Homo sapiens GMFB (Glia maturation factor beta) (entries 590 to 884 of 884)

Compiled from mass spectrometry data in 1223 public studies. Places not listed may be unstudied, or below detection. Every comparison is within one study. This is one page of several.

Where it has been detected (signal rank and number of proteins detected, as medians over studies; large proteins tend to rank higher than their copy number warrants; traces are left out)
H4 cells: rank 2500 of 5100 (1 study)
HaCaT cells: rank 2900 of 7100 (4 studies, 1800 to 4700)
ovarian clear cell carcinoma cells: rank 2700 of 6100 (1 study)
naive T cells: rank 2500 of 5400 (1 study)
urothelial cells: rank 3000 of 7500 (1 study)
iPSC-derived myoblasts: rank 2600 of 5700 (1 study)
kidney tubules: rank 2500 of 5000 (1 study)
A549-hACE2 cells: rank 2900 of 6700 (1 study)
OECM-1 cells: rank 2900 of 6700 (1 study)
SK-N-BE(2) cells (Homo sapiens with Human alphaherpesvirus 3): rank 2600 of 5600 (1 study)
SW480 and SW620 cells: rank 2100 of 3700 (1 study)
U1 cells (Homo sapiens with Human immunodeficiency virus 1): rank 2800 of 6400 (1 study)
urothelial cells (Homo sapiens with BK polyomavirus): rank 3100 of 7500 (1 study)
tumor pericytes: rank 2600 of 5600 (1 study)
SK-N-SH cells: rank 2000 of 3300 (1 study)
Huh7 cells (Homo sapiens with MERS coronavirus): rank 2900 of 6900 (1 study)
Ewing sarcoma xenograft tumors (Homo sapiens with Mus musculus): rank 2700 of 5600 (1 study)
monocyte-derived mature dendritic cells: rank 2200 of 3900 (1 study)
ovarian carcinoma: rank 2400 of 4400 (1 study)
LM3 cells: rank 2600 of 5300 (1 study)
iris: rank 1900 of 2800 (1 study)
ALL-SIL cells: rank 2100 of 3300 (1 study)
urothelial tumoroids: rank 2200 of 3800 (1 study)
mature monocyte-derived dendritic cells (Homo sapiens with human herpesvirus 2): rank 2200 of 3800 (1 study)
A431/CCKBR cells: rank 2100 of 3500 (1 study)
MOLT-4 cells: rank 2700 of 5600 (2 studies)
mature monocyte-derived dendritic cells (Homo sapiens with human herpesvirus 1): rank 2200 of 3800 (1 study)
A549-hACE2 cells (Homo sapiens with Severe acute respiratory syndrome coronavirus 2): rank 3000 of 6700 (1 study)
bronchial epithelial cells (Homo sapiens with Severe acute respiratory syndrome coronavirus 2): rank 2700 of 5400 (1 study)
SCC61 cells: rank 2100 of 3300 (1 study)
1BR3-hTERT cells: rank 3100 of 7400 (1 study)
colon submucosa/wall: rank 2000 of 3000 (1 study)
CHME3 cells: rank 2200 of 3800 (1 study)
pancreatic tumor epithelium: rank 2100 of 3200 (1 study)
nasal epithelium ALI culture (Homo sapiens with Severe acute respiratory syndrome coronavirus 2): rank 2400 of 4300 (1 study)
kidney: rank 2200 of 3600 (6 studies, 900 to 3200)
KM12C cells: rank 3000 of 6800 (1 study)
KM12SM cells: rank 3000 of 6700 (1 study)
conventional CD4+ T cells: rank 2000 of 3000 (1 study)
synovial membrane: rank 3100 of 7000 (1 study)
nasal epithelium ALI culture: rank 2400 of 4300 (1 study)
HEK293T cells (Homo sapiens with Severe acute respiratory syndrome coronavirus 2): rank 2700 of 5200 (1 study)
bronchial epithelial cells (Homo sapiens with Severe acute respiratory syndrome-related coronavirus): rank 2800 of 5400 (1 study)
HSB-2 cells: rank 2200 of 3300 (1 study)
CD34+ bone marrow cells: rank 2400 of 4100 (1 study)
platelets: rank 2300 of 3800 (2 studies, 2200 to 2500)
A375R cells: rank 2800 of 5600 (1 study)
endothelial cells: rank 2500 of 4300 (1 study)
HFFF2 cells: rank 3100 of 6700 (1 study)
LS174T cells: rank 2600 of 4700 (2 studies, 1200 to 4000)
imBMEP-A cells: rank 2300 of 3500 (1 study)
MV4-11 cells: rank 3100 of 6300 (6 studies, 1000 to 3700)
internal thoracic artery endothelial cells: rank 2100 of 3000 (1 study)
PEER cells: rank 2200 of 3400 (1 study)
AML blasts: rank 2700 of 5000 (1 study)
NB4 cells: rank 2400 of 3800 (1 study)
blood platelets: rank 2300 of 3700 (2 studies, 2100 to 2600)
neuroepithelial stem cells: rank 2200 of 3200 (1 study)
A-498 cells: rank 2800 of 5300 (2 studies, 1700 to 3900)
bronchial epithelial cells: rank 2900 of 5500 (1 study)
HEK293A cells: rank 2600 of 4400 (1 study)
LP-1 cells: rank 3500 of 8100 (1 study)
GAMG cells: rank 3200 of 7000 (2 studies, 2400 to 4100)
OE33 cells: rank 2900 of 5500 (1 study)
hepatic stellate cells: rank 3100 of 6400 (1 study)
NCI-H292 cells: rank 3000 of 6000 (1 study)
skin-derived mast cells: rank 2500 of 4100 (1 study)
HFFF-TERT fibroblasts (Homo sapiens with human cytomegalovirus): rank 3000 of 5800 (1 study)
differentiated neurons: rank 2200 of 3200 (1 study)
HFFF-TERT fibroblasts (Homo sapiens with Human betaherpesvirus 5): rank 3300 of 7000 (2 studies, 3100 to 3600)
MOLT-16 cells: rank 2300 of 3400 (1 study)
P12-ICHIKAWA cells: rank 2300 of 3300 (1 study)
craniopharyngioma: rank 2900 of 5300 (1 study)
CuFi-5 cells: rank 2500 of 3700 (1 study)
CD8+ CAR-T cells: rank 3200 of 6400 (1 study)
RC-K8 cells: rank 3600 of 7800 (1 study)
Burkitt lymphoma tumor: rank 2800 of 4900 (1 study)
placenta barrier model: rank 3400 of 7000 (1 study)
testis: rank 3100 of 5700 (1 study)
OV81.2 cells: rank 3500 of 7200 (1 study)
MEL202 R625G-DEG cells: rank 3700 of 7900 (1 study)
pelvis bone marrow: rank 3100 of 5500 (1 study)
sperm: rank 2900 of 5000 (3 studies, 1900 to 4900)
1321N1 cells: rank 4300 of 11000 (1 study)
liver sinusoidal endothelial cells: rank 3400 of 6800 (1 study)
vertebra bone marrow: rank 3100 of 5400 (1 study)
EGI-1 cells: rank 3200 of 5800 (1 study)
OCI-AML2 cells: rank 2800 of 4400 (1 study)
KM12 cells: rank 3100 of 5500 (2 studies, 2700 to 3600)
JJN-3 cells: rank 3900 of 8400 (1 study)
HFF-1 cells (Homo sapiens with Human betaherpesvirus 5): rank 3000 of 5100 (1 study)
cervical squamous cell carcinoma cells: rank 3400 of 6300 (1 study)
CD34+ hematopoietic stem/progenitor cells: rank 3600 of 7000 (1 study)
TIG-3 cells: rank 3500 of 6700 (1 study)
TEX cells: rank 3500 of 6800 (1 study)
pelvis: rank 3200 of 5400 (1 study)
SiHa cells (Homo sapiens with Human papillomavirus type 16): rank 2700 of 3900 (1 study)
Huh7 cells (Homo sapiens with SARS coronavirus): rank 3500 of 6500 (1 study)
temporal artery: rank 2800 of 4200 (1 study)
HFFF2 cells (Homo sapiens with Human betaherpesvirus 5): rank 3700 of 6800 (1 study)
A673 cells: rank 3400 of 5900 (2 studies, 3200 to 3700)
KMS-34 cells: rank 3100 of 4700 (1 study)
proximal tubular epithelial cells: rank 3600 of 6400 (1 study)
HaCaT cells (Homo sapiens with Human alphaherpesvirus 1): rank 3400 of 5800 (1 study)
SK-MEL-28 cells: rank 4700 of 11000 (1 study)
fibroblasts (Homo sapiens with Murine respirovirus): rank 3900 of 7300 (1 study)
CD4+ CAR-T cells: rank 3300 of 5100 (1 study)
NALM-6 cells: rank 4100 of 8100 (1 study)
KG-1a cells: rank 3600 of 6000 (1 study)
T2 cells: rank 3200 of 4700 (1 study)
PLB-985 cells: rank 3600 of 5900 (1 study)
LM2 cells: rank 4200 of 7400 (1 study)
KM12L4a cells: rank 3700 of 5600 (1 study)
HEL92.1.7 cells: rank 3700 of 5800 (1 study)
midbrain organoids: rank 3900 of 6300 (1 study)
HEL cells: rank 3600 of 5500 (1 study)
NCI-H929 cells: rank 4600 of 8500 (1 study)
EOL-1 cells: rank 3900 of 5900 (1 study)
Mono-Mac-6 cells: rank 4000 of 6000 (1 study)
UT-7 cells: rank 3900 of 5900 (1 study)
PL-21 cells: rank 3900 of 5700 (1 study)
metastatic pancreatic ductal adenocarcinoma tumor: rank 4300 of 7000 (1 study)
thoracic aorta: rank 4300 of 6800 (1 study)
mammary xenograft tumor (Homo sapiens with Mus musculus): rank 4700 of 8100 (1 study)
iPSC-derived endothelial cells: rank 4300 of 6700 (1 study)
KBM-7 cells: rank 4700 of 7500 (1 study)
hESC-derived organoids: rank 4600 of 7200 (1 study)
cultured breast cell line: rank 4600 of 6900 (1 study)
giant cell tumor of bone cells: rank 4700 of 7000 (1 study)
osteoblasts: rank 4700 of 7100 (1 study)
N/TERT-1 keratinocytes: rank 4800 of 6900 (1 study)
D283 Med cells: rank 6500 of 9600 (1 study)

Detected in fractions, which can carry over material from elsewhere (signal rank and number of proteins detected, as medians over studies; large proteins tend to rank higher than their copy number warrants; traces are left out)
red blood cells, membranes: rank 60 of 440 (1 study)
hippocampus, lysis buffer extract: rank 220 of 4300 (1 study)
cingulate gyrus, sarkosyl-insoluble fraction: rank 110 of 1100 (1 study)
THP-1 cells, culture medium: rank 190 of 2000 (1 study)
red blood cells, membrane vesicles: rank 92 of 410 (1 study)
THP-1 macrophages, culture medium: rank 200 of 1200 (1 study)
iPSC-derived motor neurons, synaptosomes: rank 340 of 3300 (1 study)
MCF7 cells, cytosol: rank 170 of 810 (1 study)
MDA-MB-231 cells, cytosol: rank 410 of 4200 (1 study)
MHCC97L cells, culture medium: rank 220 of 1100 (1 study)
hippocampus, RIPA buffer extract: rank 450 of 4200 (1 study)
brain, total lysate: rank 260 of 1100 (1 study)
frontal cortex, aggregate-depleted supernatant: rank 340 of 1500 (1 study)
frontal cortex, sarkosyl-insoluble fraction: rank 400 of 2100 (1 study)
IMR-90 cells, soluble fraction: rank 760 of 7100 (1 study)
BxPC-3 cells, culture medium: rank 460 of 2600 (1 study)
IMR-90 cells, insoluble fraction: rank 830 of 7300 (1 study)
SW480 cells, culture medium: rank 700 of 5100 (1 study)
NCI-H2081 cells, culture medium: rank 380 of 1400 (1 study)
blood plasma, depleted of abundant proteins: rank 490 of 2200 (1 study)
MDA-MB-231 cells, extracellular vesicles: rank 480 of 2100 (1 study)
induced pluripotent stem cells, culture medium: rank 430 of 1600 (1 study)
HBEC34-KT cells, culture medium: rank 400 of 1400 (1 study)
WI-26 fibroblasts, culture medium: rank 490 of 2000 (1 study)
pancreatic ductal adenocarcinoma cells, secretome: rank 620 of 3100 (1 study)
PANC-1 cells, culture medium: rank 610 of 2800 (1 study)
MDA-MB-231 cells, membranes: rank 770 of 4300 (1 study)
iPSC-derived astrocytes, culture medium: rank 680 of 3100 (1 study)
MCF10A cells, extracellular vesicles: rank 560 of 2100 (1 study)
engineered vascular tissue, soluble extract: rank 1100 of 8100 (1 study)
glioblastoma cells, culture medium: rank 610 of 2300 (2 studies, 530 to 680)
seminal plasma, extracellular vesicles: rank 620 of 2200 (1 study)
NB-EBC1 cells, plasma membrane: rank 940 of 5000 (1 study)
RKO cells, culture medium: rank 630 of 2200 (1 study)
stem cells from human exfoliated deciduous teeth, culture medium: rank 620 of 2100 (1 study)
U2OS cells, mitochondria-enriched membranes: rank 860 of 3900 (1 study)
fetal cortex cerebroids, cellular CHAPS-soluble fraction: rank 720 of 2700 (1 study)
dental pulp stem cells, culture medium: rank 680 of 2300 (1 study)
HEK293 cells, culture medium: rank 720 of 2500 (1 study)
iPSC-derived astrocytes, extracellular vesicles: rank 750 of 2700 (1 study)
MIA PaCa-2 cells, culture medium: rank 740 of 2600 (2 studies, 710 to 760)
naive pluripotent stem cells, chromatin: rank 1100 of 5600 (1 study)
brain, sarkosyl-insoluble fraction: rank 750 of 2500 (1 study)
retina, lysis buffer extract: rank 1000 of 4400 (1 study)
angular gyrus, sarkosyl-insoluble fraction: rank 1000 of 4000 (1 study)
HEK293F cells, cytoplasm: rank 1200 of 5700 (1 study)
HCT116 cells, cytoplasm: rank 930 of 3200 (1 study)
MDA-MB-231 cells, nucleus: rank 1100 of 4600 (1 study)
cerebral cortex, synaptoneurosomes: rank 1300 of 5400 (1 study)
HEK293 cells, cytosol: rank 1000 of 3500 (1 study)
retina, RIPA buffer extract: rank 1200 of 4600 (1 study)
PC-3 cells, membranes: rank 1200 of 4600 (1 study)
BEAS-2B cells, cytoplasm: rank 1100 of 3800 (1 study)
neuroblastoma xenograft, plasma membrane: rank 1200 of 4300 (1 study)
NBL-S cells, plasma membrane: rank 1300 of 4800 (1 study)
brain white matter, myelin: rank 1300 of 4600 (1 study)
spinal cord, synaptoneurosomes: rank 1500 of 5500 (1 study)
foreskin fibroblasts, cytoplasm: rank 1700 of 5900 (1 study)

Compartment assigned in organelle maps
cytosol: U2OS cells, Flp-In 293 cells, SGBS adipocytes, SGBS preadipocytes, iNeurons, iPSC-CMs, CFBE41o- cells, A549 cells

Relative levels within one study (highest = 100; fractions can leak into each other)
haematopoietic and lymphoid cancer cell lines 100, bone cancer cell lines 50, prostate cancer cell lines 47, large intestine cancer cell lines 46, down to biliary tract cancer cell lines 18
HCC38 cells 100, HCC1143 cells 62, MCF7 cells 60, BT-20 cells 54, down to MDA-MB-157 cells 44
MN-60 cells 100, COG-LL-356h cells 84, CCRF-SB cells 81, KARPAS-45 cells 69, down to SUP-B15 cells 32
COR-L24 cells 100, TT cells 69, KYSE-270 cells 31, SU.86.86 cells 21
SK-N-AS cells 100, CAL-33 cells 46, HEK293T cells 45, Jurkat cells 40
RPE1 cells 100, U2OS cells 71, HEK293T cells 44, HCT116 cells 34
HuH-1 cells 100, SNU-387 cells 74, PLC/PRF/5 cells 53, Hep3B cells 52, down to HepG2 cells 24
NCI-H2030 cells 100, BLM cells 93, MCF7 cells 69, SK-MEL-147 cells 50, down to K562 cells 20
SW1990 cells 100, MIA PaCa-2 cells 45, AsPC-1 cells 42, HPAC cells 28, down to Panc 10.05 cells 20
HuH-1 cells 100, SNU-387 cells 73, PLC/PRF/5 cells 53, Hep3B cells 52, down to HepG2 cells 24
pancreatic stellate cells 100, PANC-1 and stellate cell co-culture 35, PANC-1 cells 34
NIH:OVCAR-3 cells 100, JHOC-5 cells 67, KURAMOCHI cells 52, SK-OV-3 cells 45, down to OVSAHO cells 30
fractions of neural stem cells: cytosol 100, whole 83, nucleus 38
MDA-MB-231 cells 100, BT-549 cells 47, MCF10A cells 41
fractions of HEK293T cells: whole 100, microsomes 79, REEP5-positive ER membrane vesicles 51
fractions of MDA-MB-231 cells: large extracellular vesicles 100, blebbisomes 69, motile vesicles 55, small extracellular vesicles 35

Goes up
primary human brain astrocytes cultured from healthy cortical tissue | SARS-CoV-2 infection vs mock | 1.5× (n=3)
chromatin fraction of human BLaER1 cells | 24 h after induction vs uninduced, both DMSO vehicle | 1.9× (n=3)
human Calu-3 cells | SARS-CoV-2 infection (24 h) vs mock | 1.4× (n=3)
engineered cardiac microtissues from human embryonic stem cell-derived cardiomyocytes and fibroblasts | hESC-macrophage engraftment vs no macrophages, day 3 | 1.7× (n=7)
human cerebral organoids derived from stem cells | day 70 vs day 0 of differentiation | 1.7× (n=4)
human cerebral organoids derived from stem cells | day 120 vs day 0 of differentiation | 1.9× (n=4)
patient-derived GNS166 glioma stem cells cultured as adherent neural stem cell cultures | 5 µM FRB44 vs untreated | 1.9× (n=4)
immature hepatocytes (day 16 of differentiation) derived from human embryonic stem cells | HNF4A DNA-binding domain deletion vs wild type, at day 16 | 1.7× (n=4)
proliferative early-passage human IMR90 lung fibroblasts | Inflachromene (5 days) vs untreated | 1.7× (n=3)
H9 human embryonic stem cells differentiating into induced neurons by NGN2 induction | day 1 vs day 0 of neuronal differentiation | 1.4× (n=2)
H9 human embryonic stem cells differentiating into induced neurons by NGN2 induction | day 2 vs day 0 of neuronal differentiation | 1.6× (n=2)
H9 human embryonic stem cells differentiating into induced neurons by NGN2 induction | day 4 vs day 0 of neuronal differentiation | 1.4× (n=2)
infrarenal abdominal aorta tissue from human adults | aneurysm tissue without thrombus vs control aorta | 1.9× (n=5)
human NGN3-inducible iPSC-derived neurons (NGN3m line) differentiated in culture | day 3 vs day 0 of doxycycline-induced NGN3 differentiation | 1.6× (n=3)
human LUHMES cells differentiated towards neurons in culture | day 15 of differentiation vs day 0, wild type | 1.8× (n=3)
human MCF7 breast cancer cells | STARD7 shRNA knockdown vs control shRNA | 1.6× (n=3)
human MCF7 breast cancer cells | long-term estrogen-deprived (LTED) vs parental, both serum-starved and unstimulated | 1.6× (n=3)
human MCF7 breast cancer cells | tamoxifen-resistant (TAMR) vs parental, both serum-starved and unstimulated | 1.5× (n=3)
human MDA-MB-231 breast cancer cells | palbociclib (7 days) vs DMSO, in serum-containing medium | 1.4× (n=2)
human MDA-MB-231 breast cancer cells | palbociclib (7 days) vs DMSO, serum-free medium for the last 24 h | 1.4× (n=3)
serum-free culture medium of human MDA-MB-231 breast cancer cells | palbociclib (7 days) vs DMSO | 1.8× (n=3)
human MDA-MB-231 breast cancer cells vs human MCF-10A breast epithelial cells | MDA-MB-231 triple-negative breast cancer cells vs non-tumorigenic MCF-10A cells | 2.4× (n=9)
WHO grade I meningioma tumour tissue from patients | formalin-fixed paraffin-embedded vs fresh frozen preservation | 1.6× (n=8)
hSYN1::dTomato-positive cells FACS-sorted from telencephalic organoids grown from human H9 dual reporter stem cells | day 120 vs day 40 in hSYN1::dTomato+ neurons | 1.5× (n=3)
formalin-fixed paraffin-embedded pancreas tissue from people | pancreatoblastoma vs normal | 1.5× (n=9)
human PC3 prostate cancer cells vs human RWPE-1 benign prostate epithelial cells | PC3 prostate cancer cells vs benign RWPE-1 cells, both in MEM | 1.9× (n=3)
laser-microdissected cells from formalin-fixed prostate tissue of a patient with signet ring cell carcinoma | signet ring carcinoma cells vs non-cancerous epithelial cells | 1.7× (n=3)
erythrocyte membrane vesicles from human donor erythrocytes, purified by ultracentrifugation on a citrate cushion | blood frozen at -80 °C for 21 days vs fresh, ultracentrifuged vesicles | 5.1× (n=3)
human ReNcell neural stem cells differentiated into neurons | day 8 vs day 0 of neuronal induction, 2D culture | 1.5× (n=2)
human ReNcell neural stem cells differentiated into neurons | day 18 vs day 0 of neuronal induction, 2D culture | 1.5× (n=2)
tissue-engineered human veins | reconditioning with whole blood vs decellularized | 2.6× (n=15)

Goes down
human acute myeloid leukaemia cells | TGS1 knockdown vs control shRNA | 1.6× (n=3)
primary B cells isolated from human peripheral blood and cultured | EBV infection (7 days) vs uninfected | 1.4× (n=3)
primary B cells isolated from human peripheral blood and cultured | EBV infection (14 days) vs uninfected | 1.3× (n=3)
human HEK293T cells | MG132 vs DMSO in cysteine-free medium | 1.8× (n=4)
human HFFF-TERT fibroblasts | MG132 (from 2 h after infection) vs no MG132, in vaccinia virus infection at 12 h | 1.4× (n=3)
human HMC3 microglial cells | Torin2 (24 h) vs DMSO | 1.8× (n=3)
human Huh7 hepatoma cells | MERS-CoV infection (24 h) vs mock | 1.4× (n=3)
day-12 induced neurons derived from human H9 embryonic stem cells | ATG12 knockout vs wild type | 1.3× (n=3)
human induced pluripotent stem cells 201B7 vs human dermal fibroblasts HDF1388 in culture | iPSC 201B7 vs parental dermal fibroblasts | 2.7× (n=3)
human iPSC-derived cardiomyocytes | day 60 vs day 5 of maturation, wild type | 3.1× (n=3)
human iPSC-derived cardiomyocytes | day 60 vs day 5 of maturation, cTnC D65A mutant | 1.8× (n=3)
human NGN3-inducible iPSC-derived neurons (NGN3m line) differentiated in culture | day 5 vs day 3 of doxycycline-induced NGN3 differentiation | 1.7× (n=3)
human Ff-I01 iPSCs differentiated into hepatocyte-like cells in 2D culture | day 7 of differentiation vs day 0 iPSCs | 1.4× (n=3)
human Ff-I01 iPSCs differentiated into hepatocyte-like cells in 2D culture | day 9 of differentiation vs day 0 iPSCs | 1.5× (n=3)
human Ff-I01 iPSCs differentiated into hepatocyte-like cells in 2D culture | day 11 of differentiation vs day 0 iPSCs | 1.9× (n=3)
human Ff-I01 iPSCs differentiated into hepatocyte-like cells in 2D culture | day 13 of differentiation vs day 0 iPSCs | 1.8× (n=3)
human Ff-I01 iPSCs differentiated into hepatocyte-like cells in 2D culture | day 17 of differentiation vs day 0 iPSCs | 2.4× (n=2)
human K029A melanoma cells | chronic BRAF-inhibitor resistant vs parental, both DMSO-treated | 1.5× (n=3)
human MCF-7 breast cancer cells FACS-sorted from 3D spheroids | co-culture with neural progenitor cells vs spheroids alone | 1.4× (n=4)
human SH-SY5Y neuroblastoma cells | retinoic acid in 10% FBS for 6 days vs undifferentiated | 1.7× (n=3)
formalin-fixed paraffin-embedded soft tissue sarcoma tumours from patients | leiomyosarcoma vs undifferentiated pleomorphic sarcoma | 1.7× (n=10)
human SW620 colorectal adenocarcinoma cells vs human SW480 colorectal adenocarcinoma cells | SW620 vs SW480 cells | 1.3× (n=3)
in vitro stimulated primary human T cells | chronic vs acute stimulation at day 6 | 2.6× (n=3)
in vitro stimulated primary human T cells | chronic vs acute stimulation at day 8 | 3.3× (n=3)
formalin-fixed paraffin-embedded testis biopsies from men with azoospermia | Sertoli cell only syndrome vs obstructive azoospermia with normal spermatogenesis | 2× (n=9)
human U251 glioblastoma cells under continuous temozolomide treatment | temozolomide for 6 days vs untreated | 2.1× (n=5)

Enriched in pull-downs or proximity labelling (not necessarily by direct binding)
anti-AGT immunoprecipitates from human HEK293 cells | AGT-Mi-expressing cells vs untransfected cells, anti-AGT pull-down | 4.6× (n=3)
streptavidin pull-downs of probe-labelled HEK293 cell lysate | alkyne probe ABP865 pull-down vs DMSO | quantified only in Probe ABP865 (n=3)
acyl-biotin exchange streptavidin pull-downs from human HEK293 cells | hydroxylamine-treated (S-palmitoylated protein enrichment) vs no hydroxylamine control | quantified only in hydroxylamine (n=4)
streptavidin pull-downs of biotinylated proteins from human HEK293T cells | APEX2-HspB2 with equimolar HspB3 vs APEX2-NLS control | 3.3× (n=2)
streptavidin pull-downs of cell-surface proximity-labelled human MEL562 melanoma cells | TLR7 probe vs IgG control | 5.8× (n=3)

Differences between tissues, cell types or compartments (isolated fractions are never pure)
Homo sapiens A549 cells | late vs early endosomes, infected without amphotericin B | 2.8× higher (n=3)
extracellular vesicles isolated by density gradient from postmortem brain tissue of individuals with Alzheimer's disease | density fraction 4 (endo-lysosomal-enriched EVs) vs fraction 1 (plasma membrane-enriched EVs) | 1.8× lower (n=8)
extracellular vesicles isolated by density gradient from postmortem brain tissue of individuals with Alzheimer's disease | density fraction 8 vs fraction 1 | 2× lower (n=5)
archival FFPE triple-negative breast cancer tissue, laser-microdissected cellular neighborhoods | immune-enriched vs tumor-enriched cellular neighborhood | 1.6× higher (n=4)
Homo sapiens CD4+ T cells | nucleus vs cytosol, resting cells | 5.8× lower (n=3)
Homo sapiens CD4+ T cells | membrane/organelle fraction vs cytosol, resting cells | 4.1× lower (n=3)
Homo sapiens cultured cells | nucleus vs cytoplasm in mock-infected cells | 2.7× lower (n=4)
Homo sapiens | fibroblasts vs embryonic stem cells | 2.6× lower (n=3)
Homo sapiens foreskin fibroblasts | nuclear vs cytoplasmic fraction, mock-infected | 2.1× lower (n=3)
Homo sapiens HEK293F cells | nuclear fraction vs cytoplasmic fraction | 3.8× lower (n=4)
Homo sapiens | KURAMOCHI vs OVSAHO cells | 1.5× higher (n=6)
Homo sapiens | KURAMOCHI vs NIHOVCAR3 cells | 1.9× lower (n=6)
Homo sapiens | KURAMOCHI vs CAOV3 cells | 1.5× higher (n=6)
extracellular vesicles from human MDA-MB-231 breast cancer cells | MoVes vs small EVs | 1.6× higher (n=3)
human neural stem cells | nucleus vs whole cell input | 2× lower (n=4)
human neural stem cells | nucleus vs cytosol | 2.4× lower (n=4)
Homo sapiens | hSYN1::dTomato+ neurons vs SOX2::EGFP+ progenitors at day 60 | 1.4× higher (n=3)
Homo sapiens | hSYN1::dTomato+ neurons vs SOX2::EGFP+ progenitors at day 90 | 1.4× higher (n=3)
Homo sapiens | islets vs exocrine tissue, non-pregnant | 1.6× higher (n=6)
Homo sapiens | SCC-25 cells vs HSC-6 cells | 2.3× higher (n=3)
Homo sapiens | skull vs pelvis | 1.7× higher (n=15)
human SW480 colorectal cancer cells | small extracellular vesicles vs cell lysate | 3.4× higher (n=3)
human SW480 colorectal cancer cells | large extracellular vesicles vs cell lysate | 3.2× higher (n=3)
human SW620 colorectal cancer cells | small extracellular vesicles vs cell lysate | 4.9× higher (n=3)
human SW620 colorectal cancer cells | large extracellular vesicles vs cell lysate | 4.1× higher (n=3)
Homo sapiens trophectoderm stem cells | extracellular vesicles vs whole cell lysate | 1.5× higher (n=6)